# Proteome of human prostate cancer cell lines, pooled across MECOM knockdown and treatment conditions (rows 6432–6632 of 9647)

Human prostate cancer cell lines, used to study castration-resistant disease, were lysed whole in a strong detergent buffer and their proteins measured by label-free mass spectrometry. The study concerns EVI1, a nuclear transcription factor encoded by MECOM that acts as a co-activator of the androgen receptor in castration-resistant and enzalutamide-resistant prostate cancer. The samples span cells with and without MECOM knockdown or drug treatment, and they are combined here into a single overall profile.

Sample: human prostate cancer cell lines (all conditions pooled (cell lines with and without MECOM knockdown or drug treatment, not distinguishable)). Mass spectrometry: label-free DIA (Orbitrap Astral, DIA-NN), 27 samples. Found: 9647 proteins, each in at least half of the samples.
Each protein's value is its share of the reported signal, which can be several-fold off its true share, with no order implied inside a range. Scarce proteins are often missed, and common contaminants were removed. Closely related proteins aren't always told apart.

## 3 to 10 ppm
- ABHD13 – Protein ABHD13
- ABHD17B – Alpha/beta hydrolase domain-containing protein 17B
- ABL1 – Tyrosine-protein kinase ABL1
- ACP3 – Prostatic acid phosphatase
- ADAM17 – Disintegrin and metalloproteinase domain-containing protein 17
- ADGRG6 – Adhesion G-protein coupled receptor G6
- AJUBA – LIM domain-containing protein ajuba
- AKAP10 – A-kinase anchor protein 10, mitochondrial
- ANAPC2 – Anaphase-promoting complex subunit 2
- ANKRD50 – Ankyrin repeat domain-containing protein 50
- ANXA2 – Annexin A2
- ANXA9 – Annexin A9
- AP5M1 – AP-5 complex subunit mu-1
- APBA2 – Amyloid-beta A4 precursor protein-binding family A member 2
- APEX2 – DNA-(apurinic or apyrimidinic site) endonuclease 2
- ARHGAP19 – Rho GTPase-activating protein 19
- ARHGAP39 – Rho GTPase-activating protein 39
- ARHGEF10 – Rho guanine nucleotide exchange factor 10
- BBS2 – BBSome complex member BBS2
- BCDIN3D – RNA 5'-monophosphate methyltransferase
- BCL2L2 – Bcl-2-like protein 2
- BIRC5 – Baculoviral IAP repeat-containing protein 5
- BRWD3 – Bromodomain and WD repeat-containing protein 3
- C1orf174 – UPF0688 protein C1orf174
- C1orf226 – Uncharacterized protein C1orf226
- C2CD2 – C2 domain-containing protein 2
- CALML4 – Calmodulin-like protein 4
- CCDC127 – Coiled-coil domain-containing protein 127
- CDC42EP2 – Cdc42 effector protein 2
- CDKN2B – Cyclin-dependent kinase 4 inhibitor B
- CENPM – Centromere protein M
- CEP78 – Centrosomal protein of 78 kDa
- CFAP97 – Cilia- and flagella-associated protein 97
- CHCHD2 – Coiled-coil-helix-coiled-coil-helix domain-containing protein 2
- CIBAR1 – CBY1-interacting BAR domain-containing protein 1
- CNTFR – Ciliary neurotrophic factor receptor subunit alpha
- COX18 – Cytochrome c oxidase assembly protein COX18, mitochondrial
- CSNK1G1 – Casein kinase I isoform gamma-1
- CSRNP2 – Cysteine/serine-rich nuclear protein 2
- CXXC1 – CXXC-type zinc finger protein 1
- CYP27B1 – 25-hydroxyvitamin D-1 alpha hydroxylase, mitochondrial
- DGKZ – Diacylglycerol kinase zeta
- DNAL1 – Dynein axonemal light chain 1
- DOT1L – Histone-lysine N-methyltransferase, H3 lysine-79 specific
- DXO – Decapping and exoribonuclease protein
- DYNC2I1 – Cytoplasmic dynein 2 intermediate chain 1
- DYNC2I2 – Cytoplasmic dynein 2 intermediate chain 2
- E2F4 – Transcription factor E2F4
- EFR3A – Protein EFR3 homolog A
- EGFR – Epidermal growth factor receptor
- ELMO1 – Engulfment and cell motility protein 1
- ENTR1 – Endosome-associated-trafficking regulator 1
- EPHX4 – Epoxide hydrolase 4
- FAM200C – Protein FAM200C
- FAM234A – Protein FAM234A
- FAM76A – Protein FAM76A
- FANCA – Fanconi anemia group A protein
- FAS – Tumor necrosis factor receptor superfamily member 6
- FASTKD3 – FAST kinase domain-containing protein 3, mitochondrial
- FBXL20 – F-box/LRR-repeat protein 20
- FBXO4 – F-box only protein 4
- FBXW9 – F-box/WD repeat-containing protein 9
- FLCN – Folliculin
- FOXO3 – Forkhead box protein O3
- FOXP1 – Forkhead box protein P1
- FUT8 – Alpha-(1,6)-fucosyltransferase
- GALNT10 – Polypeptide N-acetylgalactosaminyltransferase 10
- GFOD2 – Glucose-fructose oxidoreductase domain-containing protein 2
- GRAMD1A – Protein Aster-A
- GRK6 – G protein-coupled receptor kinase 6
- HABP4 – Intracellular hyaluronan-binding protein 4
- HMGCR – 3-hydroxy-3-methylglutaryl-coenzyme A reductase
- HYI – Putative hydroxypyruvate isomerase
- IGSF9 – Protein turtle homolog A
- ING3 – Inhibitor of growth protein 3
- IP6K1 – Inositol hexakisphosphate kinase 1
- JMJD4 – 2-oxoglutarate and iron-dependent oxygenase JMJD4
- KANSL1 – KAT8 regulatory NSL complex subunit 1
- KANSL3 – KAT8 regulatory NSL complex subunit 3
- KCTD3 – BTB/POZ domain-containing protein KCTD3
- KLHL42 – Kelch-like protein 42
- KMT5C – Histone-lysine N-methyltransferase KMT5C
- LPIN3 – Phosphatidate phosphatase LPIN3
- LRCH3 – DISP complex protein LRCH3
- LRIG2 – Leucine-rich repeats and immunoglobulin-like domains protein 2
- LRP1 – Prolow-density lipoprotein receptor-related protein 1
- LRRC8E – Volume-regulated anion channel subunit LRRC8E
- MAP4K2 – Mitogen-activated protein kinase kinase kinase kinase 2
- MAPDA – N6-Methyl-AMP deaminase
- MAPK6 – Mitogen-activated protein kinase 6
- MELK – Maternal embryonic leucine zipper kinase
- METTL17 – Ribosome assembly protein METTL17, mitochondrial
- METTL8 – tRNA N(3)-cytidine methyltransferase METTL8, mitochondrial
- MICAL2 – [F-actin]-monooxygenase MICAL2
- MLYCD – Malonyl-CoA decarboxylase, mitochondrial
- MMADHC – Cobalamin trafficking protein CblD
- MPV17 – Mitochondrial inner membrane protein Mpv17
- MROH1 – Maestro heat-like repeat-containing protein family member 1
- MSL3 – MSL complex subunit 3
- MZT2A – Mitotic-spindle organizing protein 2A
- NBEA – Neurobeachin
- NDUFB2 – NADH dehydrogenase [ubiquinone] 1 beta subcomplex subunit 2, mitochondrial
- NEIL2 – Endonuclease 8-like 2
- NLRP1 – NACHT, LRR and PYD domains-containing protein 1
- NRBP2 – Nuclear receptor-binding protein 2
- NUDT22 – Uridine diphosphate glucose pyrophosphatase NUDT22
- NUDT6 – Nucleoside diphosphate-linked moiety X motif 6
- OGFOD3 – 2-oxoglutarate and iron-dependent oxygenase domain-containing protein 3
- OSBPL1A – Oxysterol-binding protein-related protein 1
- PABIR2 – PABIR family member 2
- PAFAH2 – Platelet-activating factor acetylhydrolase 2, cytoplasmic
- PAPSS2 – Bifunctional 3'-phosphoadenosine 5'-phosphosulfate synthase 2
- PARD6A – Partitioning defective 6 homolog alpha
- PAX7 – Paired box protein Pax-7
- PBX1 – Pre-B-cell leukemia transcription factor 1
- PCDH20 – Protocadherin-20
- PCGF1 – Polycomb group RING finger protein 1
- PCNT – Pericentrin
- PIAS1 – E3 SUMO-protein ligase PIAS1
- PIGM – GPI alpha-1,4-mannosyltransferase I, catalytic subunit
- PIKFYVE – 1-phosphatidylinositol 3-phosphate 5-kinase
- PITPNC1 – Cytoplasmic phosphatidylinositol transfer protein 1
- PKHD1L1 – Fibrocystin-L
- PLEKHA8 – Pleckstrin homology domain-containing family A member 8
- POLD4 – DNA polymerase delta subunit 4
- PPP2R3A – Serine/threonine-protein phosphatase 2A regulatory subunit B'' subunit alpha
- PPT2 – Lysosomal thioesterase PPT2
- PRKD3 – Serine/threonine-protein kinase D3
- PRPF40B – Pre-mRNA-processing factor 40 homolog B
- PTPN3 – Tyrosine-protein phosphatase non-receptor type 3
- PTPRK – Receptor-type tyrosine-protein phosphatase kappa
- PTPRS – Receptor-type tyrosine-protein phosphatase S
- PUS10 – tRNA pseudouridine synthase Pus10
- PXMP4 – Peroxisomal membrane protein 4
- PYGM – Glycogen phosphorylase, muscle form
- RASAL2 – Ras GTPase-activating protein nGAP
- RBFA – Putative ribosome-binding factor A, mitochondrial
- RBSN – Rabenosyn-5
- RCE1 – CAAX prenyl protease 2
- RIC8B – Chaperone Ric-8B
- RIPOR1 – Rho family-interacting cell polarization regulator 1
- RNF13 – E3 ubiquitin-protein ligase RNF13
- RNF41 – E3 ubiquitin-protein ligase NRDP1
- RSPRY1 – RING finger and SPRY domain-containing protein 1
- SCAP – Sterol regulatory element-binding protein cleavage-activating protein
- SCNM1 – Sodium channel modifier 1
- SCRN2 – Secernin-2
- SDHAF3 – Succinate dehydrogenase assembly factor 3, mitochondrial
- SENP8 – Sentrin-specific protease 8
- SGMS1 – Phosphatidylcholine:ceramide cholinephosphotransferase 1
- SGSM3 – Small G protein signaling modulator 3
- SH3GL2 – Endophilin-A1
- SIAH1 – E3 ubiquitin-protein ligase SIAH1
- SKA2 – Spindle and kinetochore-associated protein 2
- SLC17A5 – Sialin
- SLC29A2 – Equilibrative nucleoside transporter 2
- SLC35A3 – UDP-N-acetylglucosamine transporter
- SLC41A1 – Solute carrier family 41 member 1
- SMIM14 – Small integral membrane protein 14
- SNCA – Alpha-synuclein
- SPDEF – SAM pointed domain-containing Ets transcription factor
- SPIN4 – Spindlin-4
- SPPL2B – Signal peptide peptidase-like 2B
- STARD3NL – STARD3 N-terminal-like protein
- SUFU – Suppressor of fused homolog
- TAB3 – TGF-beta-activated kinase 1 and MAP3K7-binding protein 3
- TADA1 – Transcriptional adapter 1
- TAF3 – Transcription initiation factor TFIID subunit 3
- TAX1BP1 – Tax1-binding protein 1
- TDRD7 – Tudor domain-containing protein 7
- TEDC1 – Tubulin epsilon and delta complex protein 1
- TFAP2A – Transcription factor AP-2-alpha
- THAP4 – Peroxynitrite isomerase THAP4
- TIMM10B – Mitochondrial import inner membrane translocase subunit Tim10 B
- TLK1 – Serine/threonine-protein kinase tousled-like 1
- TMEM51 – Transmembrane protein 51
- TMEM63A – Mechanosensitive cation channel TMEM63A
- TNIK – TRAF2 and NCK-interacting protein kinase
- TPBG – Trophoblast glycoprotein
- TRAPPC10 – Trafficking protein particle complex subunit 10
- TRIO – Triple functional domain protein
- TRIT1 – tRNA dimethylallyltransferase
- TRPC5 – Short transient receptor potential channel 5
- TTC17 – Tetratricopeptide repeat protein 17
- TTC39C – Tetratricopeptide repeat protein 39C
- TUT7 – Terminal uridylyltransferase 7
- TVP23B – Golgi apparatus membrane protein TVP23 homolog B
- TWNK – Twinkle mtDNA helicase
- UBN1 – Ubinuclein-1
- USP20 – Ubiquitin carboxyl-terminal hydrolase 20
- USP25 – Ubiquitin carboxyl-terminal hydrolase 25
- USP6NL – USP6 N-terminal-like protein
- UXS1 – UDP-glucuronic acid decarboxylase 1
- VPS35L – VPS35 endosomal protein-sorting factor-like
- ZMYM3 – Zinc finger MYM-type protein 3
- ZNF217 – Zinc finger protein 217
- ZNF48 – Zinc finger protein 48
- ZNF687 – Zinc finger protein 687
- ZNF770 – Zinc finger protein 770
- ZNF91 – Zinc finger protein 91
- ZZZ3 – ZZ-type zinc finger-containing protein 3